Title: LGI4 Leucine-rich repeat LGI family member 4, Homo sapiens

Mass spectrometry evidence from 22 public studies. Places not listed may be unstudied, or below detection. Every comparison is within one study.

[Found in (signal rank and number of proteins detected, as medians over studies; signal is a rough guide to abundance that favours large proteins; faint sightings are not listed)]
* lens capsule; #100 of 680 (2 studies, 96 to 110)
* temporal artery; #620 of 4200 (1 study)
* occipital artery; #670 of 4200 (1 study)
* CA1 region of hippocampus; #2000 of 5300 (1 study)
* meninges; #1600 of 3100 (1 study)
* cerebral cortex; #2400 of 6100 (2 studies, 2100 to 2700)
* perirhinal cortex; #2300 of 4900 (1 study)
* frontal cortex; #2100 of 4100 (3 studies, 1500 to 3400)
* anterior lens capsule; #2500 of 5500 (1 study)
* brain; #2000 of 3200 (2 studies, 1700 to 2200)
* cerebellum; #2200 of 3800 (2 studies, 1700 to 2700)
* entorhinal cortex; #2600 of 4800 (1 study)
* substantia nigra; #2800 of 5000 (2 studies, 2500 to 3000)
* white matter; #3300 of 6900 (1 study)
* parietal cortex; #2500 of 3700 (1 study)
* brainstem; #2700 of 4000 (1 study)
* prefrontal cortex; #3900 of 8500 (1 study)
* hippocampus; #3100 of 5300 (1 study)
* temporal cortex; #3300 of 5300 (1 study)
* Caco-2 cells; #3600 of 5200 (1 study)

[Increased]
* induced hepatocytes vs iPSCs, both control, in induced hepatocytes differentiated from human iPSCs in culture vs human induced pluripotent stem cells: quantified only in iHep control (n=5)
* day 3 of neuronal differentiation vs undifferentiated iPSCs, in human KOLF2.1J iPSCs differentiated into neurons in culture: 140× (n=5)
* day 7 of neuronal differentiation vs undifferentiated iPSCs, in human KOLF2.1J iPSCs differentiated into neurons in culture: 6900× (n=5)
* day 10 of neuronal differentiation vs undifferentiated iPSCs, in human KOLF2.1J iPSCs differentiated into neurons in culture: 4200× (n=5)
* day 14 of neuronal differentiation vs undifferentiated iPSCs, in human KOLF2.1J iPSCs differentiated into neurons in culture: 2300× (n=5); this study has 2 more such comparisons

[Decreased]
* large cell carcinoma vs adenocarcinoma, in early-stage non-small cell lung cancer tumours: 1.7× (n=22)